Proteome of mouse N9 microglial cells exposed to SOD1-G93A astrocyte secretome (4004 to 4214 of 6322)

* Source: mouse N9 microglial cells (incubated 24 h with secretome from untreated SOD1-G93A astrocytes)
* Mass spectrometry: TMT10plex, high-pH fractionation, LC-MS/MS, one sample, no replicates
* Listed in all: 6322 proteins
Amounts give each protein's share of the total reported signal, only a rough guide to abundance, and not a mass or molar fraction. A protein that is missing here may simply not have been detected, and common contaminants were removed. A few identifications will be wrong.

| Rank | Gene | Protein id | Protein | Amount (ppm) |
| --- | --- | --- | --- | --- |
| 4004 | USP30 | A0A0G2JDF7 | Ubiquitin carboxyl-terminal hydrolase 30 | 49 |
| 4005 | Gga1 | Q8R0H9 | ADP-ribosylation factor-binding protein GGA1 | 49 |
| 4006 | Rbx1 | P62878 | E3 ubiquitin-protein ligase RBX1 | 49 |
| 4007 | QRICH1 | G3X8R5 | Glutamine-rich protein 1 | 49 |
| 4008 | SRGAP3 | F8VPQ4 | SLIT-ROBO Rho GTPase-activating protein 3 | 49 |
| 4009 | UBE2C | A2A4Z0 | Ubiquitin-conjugating enzyme E2 C | 49 |
| 4010 | Cdkn1a | P39689 | Cyclin-dependent kinase inhibitor 1 | 49 |
| 4011 | Zswim8 | Q3UHH1 | Zinc finger SWIM domain-containing protein 8 | 49 |
| 4012 | Elp5 | Q99L85 | Elongator complex protein 5 | 49 |
| 4013 | Radx | Q8C779 | RPA-related protein RADX | 49 |
| 4014 | Dhx57 | Q6P5D3 | Putative ATP-dependent RNA helicase DHX57 | 49 |
| 4015 | NAIP2 | A9C471 | Baculoviral IAP repeat-containing protein 1b | 49 |
| 4016 | Mtmr11 | Q3V1L6 | Myotubularin-related protein 11 | 49 |
| 4017 | TYK2 | E9QJS1 | Non-receptor tyrosine-protein kinase TYK2 | 49 |
| 4018 | Ncbp3 | Q8BZR9 | Nuclear cap-binding protein subunit 3 | 49 |
| 4019 | Timm10 | P62073 | Mitochondrial import inner membrane translocase subunit Tim10 | 49 |
| 4020 | VPS25 | A2A4J8 | Vacuolar protein-sorting-associated protein 25 | 49 |
| 4021 | Med14 | A2ABV5 | Mediator of RNA polymerase II transcription subunit 14 | 49 |
| 4022 | Stard5 | Q9EPQ7 | StAR-related lipid transfer protein 5 | 49 |
| 4023 | Prcp | Q7TMR0 | Lysosomal Pro-X carboxypeptidase | 49 |
| 4024 | MED24 | A6PW47 | Mediator of RNA polymerase II transcription subunit 24 | 48 |
| 4025 | Lhpp | Q9D7I5 | Phospholysine phosphohistidine inorganic pyrophosphate phosphatase | 48 |
| 4026 | DDX55 | E9Q9T6 | ATP-dependent RNA helicase DDX55 | 48 |
| 4027 | Thnsl2 | Q80W22 | Threonine synthase-like 2 | 48 |
| 4028 | Arhgef10 | Q8C033 | Rho guanine nucleotide exchange factor 10 | 48 |
| 4029 | Fig4 | Q91WF7 | Polyphosphoinositide phosphatase | 48 |
| 4030 | ZBTB8OS | B2KGA7 | Protein archease | 48 |
| 4031 | Plekhf2 | Q91WB4 | Pleckstrin homology domain-containing family F member 2 | 48 |
| 4032 | TM7SF3 | A0A0R4J0K4 | Transmembrane 7 superfamily member 3 | 48 |
| 4033 | Cpe | Q00493 | Carboxypeptidase E | 48 |
| 4034 | Mtmr10 | Q7TPM9 | Myotubularin-related protein 10 | 48 |
| 4035 | PDCD2L | F6SGV3 | Programmed cell death protein 2-like | 48 |
| 4036 | DCAF5 | Q3UV57 | DDB1- and CUL4-associated factor 5 | 48 |
| 4037 | Keap1 | Q9Z2X8 | Kelch-like ECH-associated protein 1 | 48 |
| 4038 | RABEPK | B0R0S4 | Rab9 effector protein with kelch motifs | 48 |
| 4039 | RIC1 | E9QPA1 | RAB6A-GEF complex partner protein 1 | 48 |
| 4040 | Elmod2 | Q8BGF6 | ELMO domain-containing protein 2 | 48 |
| 4041 | Ilvbl | Q8BU33 | 2-hydroxyacyl-CoA lyase 2 | 48 |
| 4042 | Dnajb4 | Q9D832 | DnaJ homolog subfamily B member 4 | 48 |
| 4043 | DNAJC5 | A2AUE1 | DnaJ homolog subfamily C member 5 | 48 |
| 4044 | AGAP3 | A0A0G2JDW1 | Arf-GAP with GTPase, ANK repeat and PH domain-containing protein 3 | 48 |
| 4045 | Plxnb1 | Q8CJH3 | Plexin-B1 | 48 |
| 4046 | NMNAT1 | Q3V449 | Nicotinamide-nucleotide adenylyltransferase | 48 |
| 4047 | Usp25 | P57080 | Ubiquitin carboxyl-terminal hydrolase 25 | 48 |
| 4048 | ATG4A | Q5EBK1 | Atg4a protein | 48 |
| 4049 | TRIM26 | J3QN94 | Tripartite motif-containing protein 26 | 48 |
| 4050 | Pcmtd1 | P59913 | Protein-L-isoaspartate O-methyltransferase domain-containing protein 1 | 48 |
| 4051 | Ap1s1 | P61967 | AP-1 complex subunit sigma-1A | 48 |
| 4052 | FAM98C | E9PYD1 | Protein Fam98c | 48 |
| 4053 | ENPP1 | A0A0R4J1Q7 | Ectonucleotide pyrophosphatase/phosphodiesterase 1, isoform CRA_a | 48 |
| 4054 | MKRN1 | E9QAG7 | E3 ubiquitin-protein ligase makorin-1 | 48 |
| 4055 | Tial1 | P70318 | Nucleolysin TIAR | 48 |
| 4056 | Lsm14a | Q8K2F8 | Protein LSM14 homolog A | 48 |
| 4057 | Ercc6l | Q8BHK9 | DNA excision repair protein ERCC-6-like | 48 |
| 4058 | Arpin | Q9D0A3 | Arpin | 48 |
| 4059 | Ldlr | P35951 | Low-density lipoprotein receptor | 48 |
| 4060 | STX7 | Q8BH40 | Syntaxin 7 | 48 |
| 4061 | SDF2 | A0A0R4IZW9 | Stromal cell-derived factor 2 | 48 |
| 4062 | Fam20b | Q8VCS3 | Glycosaminoglycan xylosylkinase | 47 |
| 4063 | Plxna2 | P70207 | Plexin-A2 | 47 |
| 4064 | Endod1 | Q8C522 | Endonuclease domain-containing 1 protein | 47 |
| 4065 | Mrtfb | G3X8R8 | Megakaryoblastic leukemia 2 isoform 3 | 47 |
| 4066 | Myo10 | F8VQB6 | Unconventional myosin-X | 47 |
| 4067 | SLC30A9 | F8WHL1 | Zinc transporter 9 | 47 |
| 4068 | Galc | P54818 | Galactocerebrosidase | 47 |
| 4069 | Aebp1 | Q640N1 | Adipocyte enhancer-binding protein 1 | 47 |
| 4070 | Pyroxd1 | Q3TMV7 | Pyridine nucleotide-disulfide oxidoreductase domain-containing protein 1 | 47 |
| 4071 | Spag7 | Q7TNE3 | Sperm-associated antigen 7 | 47 |
| 4072 | Dnajc16 | Q80TN4 | DnaJ homolog subfamily C member 16 | 47 |
| 4073 | Pitpnm1 | O35954 | Membrane-associated phosphatidylinositol transfer protein 1 | 47 |
| 4074 | DDX19B | Q8BZY3 | Protein Ddx19b | 47 |
| 4075 | UXS1 | D3YUF9 | UDP-glucuronic acid decarboxylase 1 | 47 |
| 4076 | Rhot2 | Q8JZN7 | Mitochondrial Rho GTPase 2 | 47 |
| 4077 | Ntan1 | Q64311 | Protein N-terminal asparagine amidohydrolase | 47 |
| 4078 | Morf4l1 | P60762 | Mortality factor 4-like protein 1 | 47 |
| 4079 | MDC1 | E9QK89 | Mediator of DNA damage checkpoint protein 1 | 47 |
| 4080 | Slc12a9 | Q99MR3 | Solute carrier family 12 member 9 | 47 |
| 4081 | PDGFRB | E9QN12 | Platelet-derived growth factor receptor beta | 47 |
| 4082 | Smg7 | Q5RJH6 | Nonsense-mediated mRNA decay factor SMG7 | 47 |
| 4083 | NFATC2 | A2AQC8 | Nuclear factor of activated T-cells c2 isoform IA-IIL-VIIa | 47 |
| 4084 | Atp5mk | Q78IK2 | ATP synthase F(0) complex subunit k, mitochondrial | 47 |
| 4085 | Fam136a | Q9CR98 | Protein FAM136A | 47 |
| 4086 | Lzic | Q8K3C3 | Protein LZIC | 47 |
| 4087 | SYNRG | V9GX40 | Synergin gamma | 47 |
| 4088 | Ttc33 | Q9D6K7 | Tetratricopeptide repeat protein 33 | 47 |
| 4089 | TRIP6 | B2RS30 | Thyroid hormone receptor interactor 6 | 47 |
| 4090 | Sirpa | P97797 | Tyrosine-protein phosphatase non-receptor type substrate 1 | 47 |
| 4091 | Luzp1 | Q8R4U7 | Leucine zipper protein 1 | 47 |
| 4092 | DHX16 | G3X8X0 | DEAH (Asp-Glu-Ala-His) box polypeptide 16, isoform CRA_a | 47 |
| 4093 | Ext2 | P70428 | Exostosin-2 | 47 |
| 4094 | SERHL | Q3U3G8 | Serine hydrolase-like protein | 47 |
| 4095 | Pdlim4 | P70271 | PDZ and LIM domain protein 4 | 47 |
| 4096 | B3galt6 | Q91Z92 | Beta-1,3-galactosyltransferase 6 | 47 |
| 4097 | Pura | P42669 | Transcriptional activator protein Pur-alpha | 46 |
| 4098 | Dpy30 | Q99LT0 | Protein dpy-30 homolog | 46 |
| 4099 | Bag3 | Q9JLV1 | BAG family molecular chaperone regulator 3 | 46 |
| 4100 | PIK3CD | B0QZL5 | Phosphatidylinositol 4,5-bisphosphate 3-kinase catalytic subunit delta isoform | 46 |
| 4101 | Ube2g1 | P62254 | Ubiquitin-conjugating enzyme E2 G1 | 46 |
| 4102 | Mdp1 | Q9D967 | Magnesium-dependent phosphatase 1 | 46 |
| 4103 | Npr2 | Q6VVW5 | Atrial natriuretic peptide receptor 2 | 46 |
| 4104 | Comp | Q9R0G6 | Cartilage oligomeric matrix protein | 46 |
| 4105 | Coro2b | Q8BH44 | Coronin-2B | 46 |
| 4106 | KNOP1 | H7BX94 | Lysine-rich nucleolar protein 1 | 46 |
| 4107 | DHRS3 | G5E8W9 | Dehydrogenase/reductase (SDR family) member 3, isoform CRA_a | 46 |
| 4108 | Dhrsx | Q8VBZ0 | Polyprenol dehydrogenase | 46 |
| 4109 | Cwc27 | Q3TKY6 | Spliceosome-associated protein CWC27 homolog | 46 |
| 4110 | Pik3ap1 | Q9EQ32 | Phosphoinositide 3-kinase adapter protein 1 | 46 |
| 4111 | Gpat4 | Q8K2C8 | Glycerol-3-phosphate acyltransferase 4 | 46 |
| 4112 | Gpkow | Q56A08 | G-patch domain and KOW motifs-containing protein | 46 |
| 4113 | Slc7a5 | Q9Z127 | Large neutral amino acids transporter small subunit 1 | 46 |
| 4114 | Tsen2 | Q6P7W5 | tRNA-splicing endonuclease subunit Sen2 | 46 |
| 4115 | MRPS10 | E9QJS0 | 28S ribosomal protein S10, mitochondrial | 46 |
| 4116 | BRAT1 | E9QLK3 | BRCA1-associated ATM activator 1 | 46 |
| 4117 | Phyhipl | Q8BGT8 | Phytanoyl-CoA hydroxylase-interacting protein-like | 46 |
| 4118 | Ostc | Q78XF5 | Oligosaccharyltransferase complex subunit OSTC | 46 |
| 4119 | Cdkal1 | Q91WE6 | Threonylcarbamoyladenosine tRNA methylthiotransferase | 46 |
| 4120 | Adat2 | Q6P6J0 | tRNA-specific adenosine deaminase 2 | 46 |
| 4121 | THG1L | Q9CQT0 | tRNA(His) guanylyltransferase | 46 |
| 4122 | Ugt1a6 | Q64435 | UDP-glucuronosyltransferase 1A6 | 46 |
| 4123 | GCOM1 | E9PZ54 | Protein Gcom1 | 46 |
| 4124 | Srcap | A0A087WNL7 | Protein Srcap | 46 |
| 4125 | Pdcd5 | P56812 | Programmed cell death protein 5 | 46 |
| 4126 | MGST1 | Q53ZD4 | Microsomal glutathione S-transferase 1 | 46 |
| 4127 | Klc4 | Q9DBS5 | Kinesin light chain 4 | 46 |
| 4128 | Bnip1 | Q6QD59 | Vesicle transport protein SEC20 | 45 |
| 4129 | Ran | P62827 | GTP-binding nuclear protein Ran | 45 |
| 4130 | Tmem65 | Q4VAE3 | Transmembrane protein 65 | 45 |
| 4131 | Fam98a | Q3TJZ6 | Protein FAM98A | 45 |
| 4132 | Fto | Q8BGW1 | Alpha-ketoglutarate-dependent dioxygenase FTO | 45 |
| 4133 | Ssh3 | Q8K330 | Protein phosphatase Slingshot homolog 3 | 45 |
| 4134 | Rbm10 | Q99KG3 | RNA-binding protein 10 | 45 |
| 4135 | STX6 | A0A0A6YXG0 | Syntaxin-6 | 45 |
| 4136 | NAP1L1 | E9PW66 | Nucleosome assembly protein 1-like 1 | 45 |
| 4137 | Fbxo3 | Q9DC63 | F-box only protein 3 | 45 |
| 4138 | Tpst2 | O88856 | Protein-tyrosine sulfotransferase 2 | 45 |
| 4139 | REPS1 | D3Z2E3 | RalBP1-associated Eps domain-containing protein 1 | 45 |
| 4140 | SEPT11 | A0A0J9YTY0 | Septin-11 | 45 |
| 4141 | Pole | Q9WVF7 | DNA polymerase epsilon catalytic subunit A | 45 |
| 4142 | Tmem9b | Q9JJR8 | Transmembrane protein 9B | 45 |
| 4143 | Plcd3 | Q8K2J0 | 1-phosphatidylinositol 4,5-bisphosphate phosphodiesterase delta-3 | 45 |
| 4144 | ERC1 | F8VPM7 | ELKS/Rab6-interacting/CAST family member 1 | 45 |
| 4145 | Pithd1 | Q8BWR2 | PITH domain-containing protein 1 | 45 |
| 4146 | Lrrc8a | Q80WG5 | Volume-regulated anion channel subunit LRRC8A | 45 |
| 4147 | Obsl1 | D3YYU8 | Obscurin-like protein 1 | 45 |
| 4148 | DIAPH3 | F8WIG5 | Protein diaphanous homolog 3 | 45 |
| 4149 | Mpv17l2 | Q8VIK2 | Mpv17-like protein 2 | 45 |
| 4150 | Arl2 | Q9D0J4 | ADP-ribosylation factor-like protein 2 | 45 |
| 4151 | Pggt1b | Q8BUY9 | Geranylgeranyl transferase type-1 subunit beta | 45 |
| 4152 | Pmm1 | O35621 | Phosphomannomutase 1 | 45 |
| 4153 | FAM111A | D3YYD2 | Protein FAM111A | 45 |
| 4154 | Pla2g6 | P97819 | 85/88 kDa calcium-independent phospholipase A2 | 45 |
| 4155 | Slc25a32 | Q8BMG8 | Solute carrier family 25 member 32 | 45 |
| 4156 | Toe1 | Q9D2E2 | Target of EGR1 protein 1 | 45 |
| 4157 | Slc1a4 | O35874 | Neutral amino acid transporter A | 45 |
| 4158 | Dffa | O54786 | DNA fragmentation factor subunit alpha | 45 |
| 4159 | Hdac3 | O88895 | Histone deacetylase 3 | 45 |
| 4160 | Ublcp1 | Q8BGR9 | Ubiquitin-like domain-containing CTD phosphatase 1 | 45 |
| 4161 | CERS2 | D3YTM0 | Ceramide synthase 2 | 45 |
| 4162 | Ift172 | Q6VH22 | Intraflagellar transport protein 172 homolog | 45 |
| 4163 | Ubqln2 | Q9QZM0 | Ubiquilin-2 | 45 |
| 4164 | Srp9 | P49962 | Signal recognition particle 9 kDa protein | 45 |
| 4165 | Timp3 | P39876 | Metalloproteinase inhibitor 3 | 45 |
| 4166 | Prkci | Q62074 | Protein kinase C iota type | 44 |
| 4167 | Acad12 | D3Z7X0 | Acyl-Coenzyme A dehydrogenase family, member 12 | 44 |
| 4168 | Cdo1 | P60334 | Cysteine dioxygenase type 1 | 44 |
| 4169 | CFAP36 | Q5SNY8 | Cilia- and flagella-associated protein 36 | 44 |
| 4170 | GPR107 | Q148Z6 | Expressed sequence AI790205 | 44 |
| 4171 | TRIM56 | A0A0R4J0Q6 | E3 ubiquitin-protein ligase TRIM56 | 44 |
| 4172 | Prxl2b | Q9DB60 | Prostamide/prostaglandin F synthase | 44 |
| 4173 | Ppp1cb | P62141 | Serine/threonine-protein phosphatase PP1-beta catalytic subunit | 44 |
| 4174 | Tomm22 | Q9CPQ3 | Mitochondrial import receptor subunit TOM22 homolog | 44 |
| 4175 | Dnph1 | Q80VJ3 | 5-hydroxymethyl-dUMP N-hydrolase | 44 |
| 4176 | JMY | A0A0R4J0V4 | Junction-mediating and -regulatory protein | 44 |
| 4177 | Hspb8 | Q9JK92 | Heat shock protein beta-8 | 44 |
| 4178 | Ppp1cc | P63087 | Serine/threonine-protein phosphatase PP1-gamma catalytic subunit | 44 |
| 4179 | Hpf1 | Q8CFE2 | Histone PARylation factor 1 | 44 |
| 4180 | Ccnl1 | Q52KE7 | Cyclin-L1 | 44 |
| 4181 | Fbxw8 | Q8BIA4 | F-box/WD repeat-containing protein 8 | 44 |
| 4182 | Hsd17b8 | G3UX44 | Estradiol 17-beta-dehydrogenase 8 | 44 |
| 4183 | Herc6 | F2Z461 | E3 ISG15--protein ligase Herc6 | 44 |
| 4184 | Krit1 | Q6S5J6 | Krev interaction trapped protein 1 | 44 |
| 4185 | Bles03 | Q8VD62 | UPF0696 protein C11orf68 homolog | 44 |
| 4186 | Kdm1b | Q8CIG3 | Lysine-specific histone demethylase 1B | 44 |
| 4187 | Septin5 | Q9Z2Q6 | Septin-5 | 44 |
| 4188 | Alg3 | Q8K2A8 | Dol-P-Man:Man(5)GlcNAc(2)-PP-Dol alpha-1,3-mannosyltransferase | 44 |
| 4189 | Snip1 | Q8BIZ6 | Smad nuclear-interacting protein 1 | 44 |
| 4190 | Clptm1l | Q8BXA5 | Lipid scramblase CLPTM1L | 44 |
| 4191 | Col6a1 | Q04857 | Collagen alpha-1(VI) chain | 44 |
| 4192 | Xrcc1 | Q60596 | DNA repair protein XRCC1 | 44 |
| 4193 | URI1 | A0A0U1RPG9 | Unconventional prefoldin RPB5 interactor | 44 |
| 4194 | Cdk16 | Q04735 | Cyclin-dependent kinase 16 | 44 |
| 4195 | Gtf3c6 | Q9D8P7 | General transcription factor 3C polypeptide 6 | 44 |
| 4196 | Plekha2 | Q9ERS5 | Pleckstrin homology domain-containing family A member 2 | 44 |
| 4197 | ECSIT | A0A0R4J174 | Evolutionarily conserved-signaling intermediate in Toll pathway, mitochondrial | 44 |
| 4198 | EDC3 | A0ELI5 | Enhancer of mRNA-decapping protein 3 | 44 |
| 4199 | Stx18 | Q8VDS8 | Syntaxin-18 | 44 |
| 4200 | Get1 | Q8K0D7 | Guided entry of tail-anchored proteins factor 1 | 44 |
| 4201 | Mme | Q61391 | Neprilysin | 44 |
| 4202 | Tox4 | Q8BU11 | TOX high mobility group box family member 4 | 44 |
| 4203 | Lims2 | Q91XD2 | LIM and senescent cell antigen-like-containing domain protein 2 | 44 |
| 4204 | DEPDC5 | E9QAT3 | DEP domain-containing protein 5 | 43 |
| 4205 | Phlda3 | Q9WV95 | Pleckstrin homology-like domain family A member 3 | 43 |
| 4206 | Znf592 | Q8BHZ4 | Zinc finger protein 592 | 43 |
| 4207 | RCOR1 | A0A140T8R7 | REST corepressor 1 | 43 |
| 4208 | Atp5mj | P56379 | ATP synthase F(0) complex subunit j, mitochondrial | 43 |
| 4209 | Slc7a6 | Q8BGK6 | Y+L amino acid transporter 2 | 43 |
| 4210 | Arf6 | P62331 | ADP-ribosylation factor 6 | 43 |
| 4211 | GATAD2B | A1L3S7 | Gatad2b protein | 43 |
| 4212 | RAB23 | Q9D4I9 | RAB23, member RAS oncogene family, isoform CRA_a | 43 |
| 4213 | FAM213A | D3Z252 | Redox-regulatory protein FAM213A | 43 |
| 4214 | Q5EBG8 | Q5EBG8 | Uncharacterized protein C1orf50 homolog | 43 |